Blood metabolites of adults after traumatic brain injury, measured by LC-MS

Blood was collected from adults with traumatic brain injury enrolled in a prospective hospital cohort, on the day of injury and at 3 months after injury. Patients either recovered fully or showed functional decline at 3 months. Metabolites were measured by reversed-phase liquid chromatography with positive-mode electrospray mass spectrometry, and all patients and time points are pooled here.

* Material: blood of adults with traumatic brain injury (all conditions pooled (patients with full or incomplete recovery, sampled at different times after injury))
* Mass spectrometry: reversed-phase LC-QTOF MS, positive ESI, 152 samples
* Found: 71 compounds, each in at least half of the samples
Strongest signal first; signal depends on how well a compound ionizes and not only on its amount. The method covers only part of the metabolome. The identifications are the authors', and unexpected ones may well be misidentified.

1. Isoleucine
2. Tryptophan
3. Tyrosine
4. Valine
5. LPC 16:0
6. 1-Methylxanthine
7. Methionine
8. Uric acid | found in 150 of 152
9. 5-Aminopentanoic acid | found in 96 of 152
10. Theophylline | found in 136 of 152
11. Proline | found in 93 of 152
12. Kynurenine
13. Pipecolic acid | found in 148 of 152
14. Theobromine | found in 143 of 152
15. Carnitine
16. Hypoxanthine | found in 133 of 152
17. Serotonin | found in 90 of 152
18. Glycerophosphocholine | found in 145 of 152
19. Isobutyrylcarnitine (tentative) | found in 145 of 152
20. Cholesterol
21. N-Acetylserine | found in 151 of 152
22. Creatinine | found in 139 of 152
23. Citric acid
24. Isovalerylcarnitine (tentative)
25. Glucose
26. Creatine | found in 128 of 152
27. CAR 8:1 (tentative) | found in 149 of 152
28. Homogentisic acid | found in 147 of 152
29. Phenylalanine | found in 150 of 152
30. LPE 18:0 | found in 124 of 152
31. Butyrylcarnitine (tentative) | found in 150 of 152
32. MG 18:1
33. CAR 3:0 (tentative) | found in 99 of 152
34. Hexanoylcarnitine (tentative) | found in 151 of 152
35. LPC 20:0 | found in 90 of 152
36. CAR 18:0 (tentative) | found in 151 of 152
37. Guanine | found in 149 of 152
38. Pantothenic acid
39. Kynurenic acid | found in 129 of 152
40. 1-Methyladenosine | found in 151 of 152
41. Oleic acid | found in 149 of 152
42. Elaidic acid | found in 151 of 152
43. trans-3'-Hydroxycotinine | found in 88 of 152
44. 5'-Methylthioadenosine
45. CAR 12:1 (tentative) | found in 132 of 152
46. Lysine
47. Decenoylcarnitine (tentative) | found in 132 of 152
48. Uridine | found in 145 of 152
49. Threonine | found in 148 of 152
50. Spermidine | found in 149 of 152
51. 3-Methoxytyrosine | found in 102 of 152
52. 4-Quinolinecarboxylic acid | found in 143 of 152
53. Ornithine
54. CAR 12:0 | found in 95 of 152
55. Adipic acid | found in 84 of 152
56. Glycocholic acid | found in 109 of 152
57. gamma-Linolenic acid | found in 151 of 152
58. CAR 10:0 (tentative) | found in 143 of 152
59. Phosphocholine | found in 141 of 152
60. S-Adenosylhomocysteine | found in 129 of 152
61. Spermine | found in 130 of 152
62. Acetaminophen | found in 86 of 152
63. Homovanillic acid | found in 90 of 152
64. Arginine | found in 136 of 152
65. Cystathionine | found in 95 of 152
66. Caffeine | found in 87 of 152
67. Epiandrosterone | found in 105 of 152
68. Cysteic acid | found in 95 of 152
69. Glycochenodeoxycholic acid | found in 119 of 152
70. Asparagine | found in 87 of 152
71. Choline | found in 87 of 152

Signal intensity in positive electrospray depends strongly on how well each compound ionizes, so the order is not a ranking of concentration. The 152 samples come from fewer patients (128), so some are repeat samples from the same person. Caffeine and its breakdown products, acetaminophen and trans-3'-hydroxycotinine reflect diet, medication and smoking rather than the injury itself.